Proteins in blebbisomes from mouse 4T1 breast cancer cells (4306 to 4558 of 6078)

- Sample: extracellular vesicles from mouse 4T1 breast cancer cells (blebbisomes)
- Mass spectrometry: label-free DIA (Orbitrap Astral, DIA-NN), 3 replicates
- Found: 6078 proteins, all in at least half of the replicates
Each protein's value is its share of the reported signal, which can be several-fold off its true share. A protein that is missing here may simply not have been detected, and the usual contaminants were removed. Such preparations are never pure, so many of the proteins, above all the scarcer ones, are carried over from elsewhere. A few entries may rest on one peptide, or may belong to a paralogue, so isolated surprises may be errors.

rank	symbol	protein_id	protein_name	amount (ppm)	found_in
4306	Gid8	Q9D7M1	Glucose-induced degradation protein 8 homolog	12	3/3
4307	Spp1	P10923	Osteopontin	12	3/3
4308	Gsdmd	Q9D8T2	Gasdermin-D	12	3/3
4309	St3gal1	P54751	CMP-N-acetylneuraminate-beta-galactosamide-alpha-2,3-sialyltransferase 1	12	3/3
4310	Spast	Q9QYY8	Spastin	12	3/3
4311	Akr1b8	P45377	Aldose reductase-related protein 2	12	3/3
4312	Atxn2	O70305	Ataxin-2	12	3/3
4313	Abhd6	Q8R2Y0	Monoacylglycerol lipase ABHD6	12	3/3
4314	Metap1d	Q9CPW9	Methionine aminopeptidase 1D, mitochondrial	12	3/3
4315	Sparc	P07214	SPARC	12	3/3
4316	Rasa4	Q6PFQ7	Ras GTPase-activating protein 4	12	3/3
4317	Pex2	P55098	Peroxisome biogenesis factor 2	12	3/3
4318	Prmt3	Q922H1	Protein arginine N-methyltransferase 3	12	3/3
4319	Gfap	P03995	Glial fibrillary acidic protein	12	3/3
4320	Dcaf8	Q8N7N5	DDB1- and CUL4-associated factor 8	12	3/3
4321	Sarnp	Q9D1J3	SAP domain-containing ribonucleoprotein	12	3/3
4322	Magi3	Q9EQJ9	Membrane-associated guanylate kinase, WW and PDZ domain-containing protein 3	12	3/3
4323	Sirpa	P97797	Tyrosine-protein phosphatase non-receptor type substrate 1	12	2/3
4324	Gna12	P27600	Guanine nucleotide-binding protein subunit alpha-12	12	3/3
4325	Pola2	P33611	DNA polymerase alpha subunit B	12	3/3
4326	Zwilch	Q8R060	Protein zwilch homolog	12	3/3
4327	Stx2	Q00262	Syntaxin-2	11	3/3
4328	Coro2a	Q8C0P5	Coronin-2A	11	3/3
4329	Q9CYI0	Q9CYI0	Protein Njmu-R1	11	3/3
4330	Arpp19	P56212	cAMP-regulated phosphoprotein 19	11	3/3
4331	Col13a1	Q9R1N9	Collagen alpha-1(XIII) chain	11	3/3
4332	Arhgap32	Q811P8	Rho GTPase-activating protein 32	11	3/3
4333	Exosc10	P56960	Exosome complex component 10	11	3/3
4334	Setd7	Q8VHL1	Histone-lysine N-methyltransferase SETD7	11	3/3
4335	Glyr1	Q922P9	Cytokine-like nuclear factor N-PAC	11	3/3
4336	Ipo13	Q8K0C1	Importin-13	11	3/3
4337	Ifnar2	O35664	Interferon alpha/beta receptor 2	11	3/3
4338	Elmo3	Q8BYZ7	Engulfment and cell motility protein 3	11	3/3
4339	Hnrnpll	Q921F4	Heterogeneous nuclear ribonucleoprotein L-like	11	3/3
4340	Hdac2	P70288	Histone deacetylase 2	11	3/3
4341	Scrn2	Q8VCA8	Secernin-2	11	3/3
4342	Dvl1	P51141	Segment polarity protein dishevelled homolog DVL-1	11	3/3
4343	Trappc6a	Q78XR0	Trafficking protein particle complex subunit 6A	11	3/3
4344	Cux1	P70403	Protein CASP	11	3/3
4345	Cast	P51125	Calpastatin	11	3/3
4346	Ints7	Q7TQK1	Integrator complex subunit 7	11	3/3
4347	Pggt1b	Q8BUY9	Geranylgeranyl transferase type-1 subunit beta	11	3/3
4348	Sik3	Q6P4S6	Serine/threonine-protein kinase SIK3	11	3/3
4349	Phyh	O35386	Phytanoyl-CoA dioxygenase, peroxisomal	11	3/3
4350	Eepd1	Q3TGW2	Endonuclease/exonuclease/phosphatase family domain-containing protein 1	11	3/3
4351	Lig1	P37913	DNA ligase 1	11	3/3
4352	Rnf25	Q9QZR0	E3 ubiquitin-protein ligase RNF25	11	3/3
4353	Lrrfip2	Q91WK0	Leucine-rich repeat flightless-interacting protein 2	11	3/3
4354	Mgat4a	Q812G0	Alpha-1,3-mannosyl-glycoprotein 4-beta-N-acetylglucosaminyltransferase A	11	3/3
4355	Znfx1	Q8R151	NFX1-type zinc finger-containing protein 1	11	3/3
4356	Ccnd1	P25322	G1/S-specific cyclin-D1	11	3/3
4357	Pmepa1	Q9D7R2	Protein TMEPAI	11	3/3
4358	Ppp1r9b	Q6R891	Neurabin-2	11	3/3
4359	H60b	B1B212	Histocompatibility antigen 60b	11	3/3
4360	Slc41a1	Q8BJA2	Solute carrier family 41 member 1	11	3/3
4361	Spns2	Q91VM4	Sphingosine-1-phosphate transporter SPNS2	11	2/3
4362	Arhgef18	Q6P9R4	Rho guanine nucleotide exchange factor 18	11	3/3
4363	Commd5	Q8R395	COMM domain-containing protein 5	11	3/3
4364	Arhgap27	A2AB59	Rho GTPase-activating protein 27	11	3/3
4365	Tmem231	Q3U284	Transmembrane protein 231	11	3/3
4366	Atp23	Q9CWQ3	Mitochondrial inner membrane protease ATP23 homolog	11	3/3
4367	Ddi2	A2ADY9	Protein DDI1 homolog 2	11	3/3
4368	Itpripl1	A2ASA8	Inositol 1,4,5-trisphosphate receptor-interacting protein-like 1	11	3/3
4369	Hs6st1	Q9QYK5	Heparan-sulfate 6-O-sulfotransferase 1	11	3/3
4370	Fmnl3	Q6ZPF4	Formin-like protein 3	11	3/3
4371	Yipf2	Q99LP8	Protein YIPF2	11	3/3
4372	Bin3	Q9JI08	Bridging integrator 3	11	3/3
4373	Rif1	Q6PR54	Telomere-associated protein RIF1	11	3/3
4374	Tbl1x	Q9QXE7	F-box-like/WD repeat-containing protein TBL1X	11	3/3
4375	Ppih	Q9D868	Peptidyl-prolyl cis-trans isomerase H	11	3/3
4376	Haus3	Q8QZX2	HAUS augmin-like complex subunit 3	11	3/3
4377	Adprh	P54923	ADP-ribosylhydrolase ARH1	11	3/3
4378	Adcy6	Q01341	Adenylate cyclase type 6	11	3/3
4379	Pitpnm1	O35954	Membrane-associated phosphatidylinositol transfer protein 1	11	3/3
4380	Exosc3	Q7TQK4	Exosome complex component RRP40	11	3/3
4381	Ube2v2	Q9D2M8	Ubiquitin-conjugating enzyme E2 variant 2	11	3/3
4382	Dennd4c	A6H8H2	DENN domain-containing protein 4C	11	3/3
4383	Cldn9	Q9Z0S7	Claudin-9	11	3/3
4384	Trim56	Q80VI1	E3 ubiquitin-protein ligase TRIM56	11	3/3
4385	Fggy	A2AJL3	FGGY carbohydrate kinase domain-containing protein	11	3/3
4386	Vps52	Q8C754	Vacuolar protein sorting-associated protein 52 homolog	11	3/3
4387	Leprot	O89013	Leptin receptor gene-related protein	11	3/3
4388	Dcbld2	Q91ZV3	Discoidin, CUB and LCCL domain-containing protein 2	11	3/3
4389	Rbm14	Q8C2Q3	RNA-binding protein 14	11	3/3
4390	Atp2c1	Q80XR2	Calcium-transporting ATPase type 2C member 1	11	3/3
4391	Lmbrd2	Q8C561	G-protein coupled receptor-associated protein LMBRD2	11	3/3
4392	Ascc3	E9PZJ8	Activating signal cointegrator 1 complex subunit 3	11	3/3
4393	Eml3	Q8VC03	Echinoderm microtubule-associated protein-like 3	11	3/3
4394	Gnptab	Q69ZN6	N-acetylglucosamine-1-phosphotransferase subunits alpha/beta	11	3/3
4395	Ankmy2	Q3TPE9	Ankyrin repeat and MYND domain-containing protein 2	11	3/3
4396	Frg1	P97376	Protein FRG1	11	3/3
4397	Ncaph	Q8C156	Condensin complex subunit 2	11	3/3
4398	Dusp14	Q9JLY7	Dual specificity protein phosphatase 14	11	3/3
4399	Znf512	Q69Z99	Zinc finger protein 512	11	2/3
4400	Mtrf1l	Q8BJU9	Peptide chain release factor 1-like, mitochondrial	11	3/3
4401	Fxr2	Q9WVR4	RNA-binding protein FXR2	11	3/3
4402	Atg7	Q9D906	Ubiquitin-like modifier-activating enzyme ATG7	11	3/3
4403	Otulin	Q3UCV8	Ubiquitin thioesterase otulin	11	3/3
4404	Pold1	P52431	DNA polymerase delta catalytic subunit	11	3/3
4405	Golga3	P55937	Golgin subfamily A member 3	11	3/3
4406	Tulp3	O88413	Tubby-related protein 3	11	3/3
4407	Med28	Q920D3	Mediator of RNA polymerase II transcription subunit 28	11	2/3
4408	Phlda2	O08969	Pleckstrin homology-like domain family A member 2	11	3/3
4409	Ube2h	P62257	Ubiquitin-conjugating enzyme E2 H	11	3/3
4410	Abcd1	P48410	ATP-binding cassette sub-family D member 1	11	3/3
4411	Srd5a3	Q9WUP4	Polyprenal reductase	11	3/3
4412	Heatr5b	Q8C547	HEAT repeat-containing protein 5B	11	3/3
4413	Luc7l3	Q5SUF2	Luc7-like protein 3	11	3/3
4414	Pfkfb2	P70265	6-phosphofructo-2-kinase/fructose-2,6-bisphosphatase 2	11	3/3
4415	Mapk9	Q9WTU6	Mitogen-activated protein kinase 9	11	3/3
4416	Gga3	Q8BMI3	ADP-ribosylation factor-binding protein GGA3	11	3/3
4417	Polr1b	P70700	DNA-directed RNA polymerase I subunit RPA2	11	3/3
4418	Tbc1d1	Q60949	TBC1 domain family member 1	11	3/3
4419	Mbp	P04370	Myelin basic protein	11	3/3
4420	Gstm5	P48774	Glutathione S-transferase Mu 5	11	3/3
4421	Erbb3	Q61526	Receptor tyrosine-protein kinase erbB-3	11	3/3
4422	Utp18	Q5SSI6	U3 small nucleolar RNA-associated protein 18 homolog	11	3/3
4423	Entpd6	Q3U0P5	Ectonucleoside triphosphate diphosphohydrolase 6	11	3/3
4424	Dhfr	P00375	Dihydrofolate reductase	11	3/3
4425	Dnaja4	Q9JMC3	DnaJ homolog subfamily A member 4	11	3/3
4426	Exosc9	Q9JHI7	Exosome complex component RRP45	11	3/3
4427	Pfn2	Q9JJV2	Profilin-2	11	3/3
4428	Polr2j	O08740	DNA-directed RNA polymerase II subunit RPB11	11	3/3
4429	Pik3c3	Q6PF93	Phosphatidylinositol 3-kinase catalytic subunit type 3	11	3/3
4430	Stau1	Q9Z108	Double-stranded RNA-binding protein Staufen homolog 1	11	3/3
4431	Tanc2	A2A690	Protein TANC2	11	3/3
4432	Pcnt	P48725	Pericentrin	11	3/3
4433	Dmac2	Q9D7K5	Distal membrane-arm assembly complex protein 2	11	3/3
4434	Ccar2	Q8VDP4	Cell cycle and apoptosis regulator protein 2	11	3/3
4435	Prpf31	Q8CCF0	U4/U6 small nuclear ribonucleoprotein Prp31	11	3/3
4436	Gpr108	Q91WD0	Protein GPR108	11	3/3
4437	Mycbp	Q9EQS3	c-Myc-binding protein	11	3/3
4438	Usp48	Q3V0C5	Ubiquitin carboxyl-terminal hydrolase 48	11	3/3
4439	Ftsj1	Q8CBC7	tRNA (cytidine(32)/guanosine(34)-2'-O)-methyltransferase	11	3/3
4440	Arhgap12	Q8C0D4	Rho GTPase-activating protein 12	11	3/3
4441	Sipa1	P46062	Signal-induced proliferation-associated protein 1	11	3/3
4442	Ppm1l	Q8BHN0	Protein phosphatase 1L	11	3/3
4443	Nagpa	Q8BJ48	N-acetylglucosamine-1-phosphodiester alpha-N-acetylglucosaminidase	11	3/3
4444	Rnf130	Q8VEM1	E3 ubiquitin-protein ligase RNF130	11	3/3
4445	Rfx3	P48381	Transcription factor RFX3	11	2/3
4446	Nagk	Q9QZ08	N-acetyl-D-glucosamine kinase	11	3/3
4447	Pelo	Q80X73	Protein pelota homolog	11	3/3
4448	Tmsb10	Q6ZWY8	Thymosin beta-10	11	3/3
4449	Pycr3	Q9DCC4	Pyrroline-5-carboxylate reductase 3	11	3/3
4450	Bloc1s1	O55102	Biogenesis of lysosome-related organelles complex 1 subunit 1	11	3/3
4451	Mark3	Q03141	MAP/microtubule affinity-regulating kinase 3	11	3/3
4452	Gnptg	Q6S5C2	N-acetylglucosamine-1-phosphotransferase subunit gamma	11	3/3
4453	Extl3	Q9WVL6	Exostosin-like 3	11	3/3
4454	Atr	Q9JKK8	Serine/threonine-protein kinase ATR	11	3/3
4455	Ppie	Q9QZH3	Peptidyl-prolyl cis-trans isomerase E	11	2/3
4456	Itpripl2	Q3UV16	Inositol 1,4,5-trisphosphate receptor-interacting protein-like 2	11	3/3
4457	Bclaf1	Q8K019	Bcl-2-associated transcription factor 1	11	3/3
4458	Cavin2	Q63918	Caveolae-associated protein 2	11	3/3
4459	Brix1	Q9DCA5	Ribosome biogenesis protein BRX1 homolog	11	3/3
4460	Ptrhd1	D3Z4S3	Putative peptidyl-tRNA hydrolase PTRHD1	11	3/3
4461	Qrich1	Q3UA37	Transcriptional regulator QRICH1	11	3/3
4462	Stk25	Q9Z2W1	Serine/threonine-protein kinase 25	11	3/3
4463	Tnfrsf1b	P25119	Tumor necrosis factor receptor superfamily member 1B	10	2/3
4464	Tars3	Q8BLY2	Threonine--tRNA ligase 2, cytoplasmic	10	3/3
4465	Dcaf7	P61963	DDB1- and CUL4-associated factor 7	10	3/3
4466	Dguok	Q9QX60	Deoxyguanosine kinase, mitochondrial	10	3/3
4467	Fdx1	P46656	Adrenodoxin, mitochondrial	10	3/3
4468	Peak1	Q69Z38	Inactive tyrosine-protein kinase PEAK1	10	3/3
4469	Mtfmt	Q9D799	Methionyl-tRNA formyltransferase, mitochondrial	10	3/3
4470	Cpsf1	Q9EPU4	Cleavage and polyadenylation specificity factor subunit 1	10	3/3
4471	Trp53i11	Q4QQM4	Tumor protein p53-inducible protein 11	10	3/3
4472	Fmr1	P35922	Fragile X messenger ribonucleoprotein 1	10	3/3
4473	Rtkn	Q8C6B2	Rhotekin	10	3/3
4474	Dlg5	E9Q9R9	Disks large homolog 5	10	3/3
4475	Septin5	Q9Z2Q6	Septin-5	10	3/3
4476	Ufc1	Q9CR09	Ubiquitin-fold modifier-conjugating enzyme 1	10	3/3
4477	Atrx	Q61687	Transcriptional regulator ATRX	10	3/3
4478	Exosc5	Q9CRA8	Exosome complex component RRP46	10	3/3
4479	Atg4b	Q8BGE6	Cysteine protease ATG4B	10	3/3
4480	Ccnyl1	D3YUJ3	Cyclin-Y-like protein 1	10	3/3
4481	Ccdc50	Q810U5	Coiled-coil domain-containing protein 50	10	3/3
4482	Patl1	Q3TC46	Protein PAT1 homolog 1	10	3/3
4483	Rpa3	Q9CQ71	Replication protein A 14 kDa subunit	10	3/3
4484	Smyd3	Q9CWR2	Histone-lysine N-methyltransferase SMYD3	10	3/3
4485	Ccar1	Q8CH18	Cell division cycle and apoptosis regulator protein 1	10	3/3
4486	Hmga1	P17095	High mobility group protein HMG-I/HMG-Y	10	3/3
4487	Isg20	Q9JL16	Interferon-stimulated gene 20 kDa protein	10	3/3
4488	Map3k4	O08648	Mitogen-activated protein kinase kinase kinase 4	10	3/3
4489	Dipk1a	Q9D6I7	Divergent protein kinase domain 1A	10	3/3
4490	Lrfn4	Q80XU8	Leucine-rich repeat and fibronectin type-III domain-containing protein 4	10	3/3
4491	Celf1	P28659	CUGBP Elav-like family member 1	10	3/3
4492	Pum3	Q8BKS9	Pumilio homolog 3	10	3/3
4493	Rnps1	Q99M28	RNA-binding protein with serine-rich domain 1	10	3/3
4494	Polr2h	Q923G2	DNA-directed RNA polymerases I, II, and III subunit RPABC3	10	3/3
4495	Hmgn2	P09602	Non-histone chromosomal protein HMG-17	10	3/3
4496	Pdcd11	Q6NS46	Protein RRP5 homolog	10	3/3
4497	Casp7	P97864	Caspase-7	10	3/3
4498	Adi1	Q99JT9	Acireductone dioxygenase	10	3/3
4499	Mios	Q8VE19	GATOR2 complex protein MIOS	10	3/3
4500	Rcbtb2	Q99LJ7	RCC1 and BTB domain-containing protein 2	10	3/3
4501	Spint2	Q9WU03	Kunitz-type protease inhibitor 2	10	3/3
4502	Dyrk1a	Q61214	Dual specificity tyrosine-phosphorylation-regulated kinase 1A	10	3/3
4503	Pik3r1	P26450	Phosphatidylinositol 3-kinase regulatory subunit alpha	10	3/3
4504	Vti1a	O89116	Vesicle transport through interaction with t-SNAREs homolog 1A	10	3/3
4505	Prpf38a	Q4FK66	Pre-mRNA-splicing factor 38A	10	3/3
4506	Iws1	Q8C1D8	Protein IWS1 homolog	10	3/3
4507	Bcr	Q6PAJ1	Breakpoint cluster region protein	10	3/3
4508	Pank1	Q8K4K6	Pantothenate kinase 1	10	3/3
4509	Zbtb8os	Q505B7	Protein archease	10	3/3
4510	Trub2	Q91WG3	Pseudouridylate synthase TRUB2, mitochondrial	10	3/3
4511	Fbxo22	Q78JE5	F-box only protein 22	10	3/3
4512	Golga4	Q91VW5	Golgin subfamily A member 4	10	3/3
4513	Dctpp1	Q9QY93	dCTP pyrophosphatase 1	10	3/3
4514	Apbb2	Q9DBR4	Amyloid beta precursor protein binding family B member 2	10	3/3
4515	Trmt11	Q9CWH5	tRNA (guanine(10)-N(2))-methyltransferase TRMT11	10	3/3
4516	Zfr	O88532	Zinc finger RNA-binding protein	10	3/3
4517	Ccdc124	Q9D8X2	Coiled-coil domain-containing protein 124	10	3/3
4518	Ppip5k2	Q6ZQB6	Inositol hexakisphosphate and diphosphoinositol-pentakisphosphate kinase 2	10	3/3
4519	Tep1	P97499	Telomerase protein component 1	10	3/3
4520	Ocrl	Q6NVF0	Inositol polyphosphate 5-phosphatase OCRL	10	3/3
4521	Dnaaf10	Q8BGF3	Dynein axonemal assembly factor 10	10	3/3
4522	Hpf1	Q8CFE2	Histone PARylation factor 1	10	3/3
4523	Nt5c3b	Q3UFY7	7-methylguanosine phosphate-specific 5'-nucleotidase	10	3/3
4524	Ppic	P30412	Peptidyl-prolyl cis-trans isomerase C	10	3/3
4525	Pdzd11	Q9CZG9	PDZ domain-containing protein 11	10	3/3
4526	Dhps	Q3TXU5	Deoxyhypusine synthase	9.9	3/3
4527	Creg1	O88668	Protein CREG1	9.9	3/3
4528	Lrrn4cl	Q3TYX2	LRRN4 C-terminal-like protein	9.9	3/3
4529	Top3b	Q9Z321	DNA topoisomerase 3-beta-1	9.9	3/3
4530	Cdc40	Q9DC48	Pre-mRNA-processing factor 17	9.9	3/3
4531	Polr1a	O35134	DNA-directed RNA polymerase I subunit RPA1	9.9	3/3
4532	Sbf2	E9PXF8	Myotubularin-related protein 13	9.9	3/3
4533	Tyk2	Q9R117	Non-receptor tyrosine-protein kinase TYK2	9.9	3/3
4534	Smarcd2	Q99JR8	SWI/SNF-related matrix-associated actin-dependent regulator of chromatin subfamily D member 2	9.9	3/3
4535	Vps26c	O35075	Vacuolar protein sorting-associated protein 26C	9.9	2/3
4536	Wdr44	Q6NVE8	WD repeat-containing protein 44	9.9	3/3
4537	Gatd1	Q8BFQ8	Glutamine amidotransferase-like class 1 domain-containing protein 1	9.9	3/3
4538	Nedd1	P33215	Protein NEDD1	9.9	3/3
4539	Ehbp1	Q69ZW3	EH domain-binding protein 1	9.9	3/3
4540	Rpf1	Q7TND5	Ribosome production factor 1	9.9	2/3
4541	Dnajc16	Q80TN4	DnaJ homolog subfamily C member 16	9.9	3/3
4542	Galk2	Q68FH4	N-acetylgalactosamine kinase	9.8	3/3
4543	Hp1bp3	Q3TEA8	Heterochromatin protein 1-binding protein 3	9.8	3/3
4544	Snrpc	Q62241	U1 small nuclear ribonucleoprotein C	9.8	3/3
4545	Nqo1	Q64669	NAD(P)H dehydrogenase [quinone] 1	9.8	3/3
4546	Sirt2	Q8VDQ8	NAD-dependent protein deacetylase sirtuin-2	9.8	3/3
4547	Rab3ip	Q68EF0	Rab-3A-interacting protein	9.8	3/3
4548	Trappc2l	Q9JME7	Trafficking protein particle complex subunit 2-like protein	9.8	3/3
4549	Elp2	Q91WG4	Elongator complex protein 2	9.8	3/3
4550	Csrp2	P97314	Cysteine and glycine-rich protein 2	9.8	3/3
4551	Acvr1	P37172	Activin receptor type-1	9.8	3/3
4552	Agap1	Q8BXK8	Arf-GAP with GTPase, ANK repeat and PH domain-containing protein 1	9.8	3/3
4553	Antxr1	Q9CZ52	Anthrax toxin receptor 1	9.8	3/3
4554	Rrp9	Q91WM3	U3 small nucleolar RNA-interacting protein 2	9.8	3/3
4555	Ero1b	Q8R2E9	ERO1-like protein beta	9.8	3/3
4556	Ccdc91	Q9D8L5	Coiled-coil domain-containing protein 91	9.8	3/3
4557	Lmbr1l	Q9D1E5	Protein LMBR1L	9.8	3/3
4558	Ndor1	A2AI05	NADPH-dependent diflavin oxidoreductase 1	9.8	3/3